== YNG2 – Chromatin modification-related protein YNG2, Saccharomyces cerevisiae [P38806] ==

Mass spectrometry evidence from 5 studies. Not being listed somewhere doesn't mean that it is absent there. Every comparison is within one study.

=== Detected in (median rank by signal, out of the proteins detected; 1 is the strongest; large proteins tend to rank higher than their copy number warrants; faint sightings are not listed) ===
cultured cells  no. 2700 of 4500 (1 study)

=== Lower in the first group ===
2 h glycerol at 37°C vs glucose, wild type, in Saccharomyces cerevisiae BY4741 cells: 3.2-fold (n=4)

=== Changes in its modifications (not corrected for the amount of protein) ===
S128 phosphorylation (P38806): starvation vs exponential growth, in Saccharomyces cerevisiae BY4741 cells: 2.2-fold lower (n=2)
S137 phosphorylation (P38806): rapamycin for 1 h vs untreated, in npr1 deletion cells, in Saccharomyces cerevisiae cells grown in synthetic dextrose complete medium: 3.1-fold higher (n=3)
S137 phosphorylation (P38806): nitrogen starvation vs exponential growth, wild type, in Saccharomyces cerevisiae wild-type cells grown in synthetic dextrose complete medium: 1.5-fold higher (n=6)
S140 phosphorylation (P38806): nitrogen starvation vs exponential growth, wild type, in Saccharomyces cerevisiae wild-type cells grown in synthetic dextrose complete medium: 1.6-fold higher (n=6)
S151 phosphorylation (P38806): rapamycin for 1 h vs untreated, in npr1 deletion cells, in Saccharomyces cerevisiae cells grown in synthetic dextrose complete medium: 4.4-fold lower (n=3)
S151 phosphorylation (P38806): nitrogen starvation vs exponential growth, wild type, in Saccharomyces cerevisiae wild-type cells grown in synthetic dextrose complete medium: 4.1-fold lower (n=6)
S183 phosphorylation (P38806): rim15 deletion vs wild type, both treated with rapamycin for 1 h, in Saccharomyces cerevisiae cells grown in synthetic dextrose complete medium: 2.8-fold lower (n=3)
S183 phosphorylation (P38806): rapamycin for 1 h vs untreated, in npr1 deletion cells, in Saccharomyces cerevisiae cells grown in synthetic dextrose complete medium: 2.6-fold higher (n=3)
S183 phosphorylation (P38806): nitrogen starvation vs exponential growth, wild type, in Saccharomyces cerevisiae wild-type cells grown in synthetic dextrose complete medium: 2.4-fold higher (n=6)
S183 phosphorylation (P38806): starvation vs exponential growth, in Saccharomyces cerevisiae BY4741 cells: 5.3-fold higher (n=2)
S188 phosphorylation (P38806): PKA inhibitor vs untreated, in exponential growth, in Saccharomyces cerevisiae cells grown in SD medium: 2.9-fold higher (n=3)
S188 phosphorylation (P38806): starvation vs exponential growth, in Saccharomyces cerevisiae BY4741 cells: 2.8-fold lower (n=2)
T185 phosphorylation (P38806): nitrogen starvation vs exponential growth, wild type, in Saccharomyces cerevisiae wild-type cells grown in synthetic dextrose complete medium: 1.5-fold higher (n=6)
T185 phosphorylation (P38806): starvation vs exponential growth, in Saccharomyces cerevisiae BY4741 cells: 5.9-fold higher (n=2)